# Kryptolebias marmoratus XP_017280997.1, gelsolin-like isoform X2

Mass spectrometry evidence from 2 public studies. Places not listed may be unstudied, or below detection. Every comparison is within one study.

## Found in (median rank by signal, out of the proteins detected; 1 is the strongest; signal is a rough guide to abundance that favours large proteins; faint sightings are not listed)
brain: rank 200 of 810 (1 study)
forebrain: rank 270 of 1200 (1 study)
gonad: rank 170 of 370 (1 study)